Dmel\CG6330 (GH09623p), Drosophila melanogaster

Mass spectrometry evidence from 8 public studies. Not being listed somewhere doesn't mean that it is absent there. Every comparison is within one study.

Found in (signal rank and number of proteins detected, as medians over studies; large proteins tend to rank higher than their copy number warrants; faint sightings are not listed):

• head [#460 of 5300 (3 studies, 300 to 520)]
• larva [#1500 of 5000 (1 study)]
• prepupa [#3700 of 6900 (1 study)]

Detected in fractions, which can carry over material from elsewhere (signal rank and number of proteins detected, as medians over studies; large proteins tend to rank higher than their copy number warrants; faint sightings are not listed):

• brain, mitochondria [#160 of 2000 (1 study)]
• L2-4 cells, chromatin [#510 of 3400 (1 study)]
• L2-4 cells, soluble nuclear extract [#620 of 3800 (1 study)]

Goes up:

• heterozygous dilp1 mutation vs mtDNA mutator alone [whole third instar Drosophila melanogaster larvae]: 1.7-fold (n=4)

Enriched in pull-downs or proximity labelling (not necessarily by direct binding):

• MIM-Emerald pull-down vs yw control pull-down [anti-GFP pull-downs from salivary glands of third instar Drosophila melanogaster larvae]: 3.5-fold (n=4)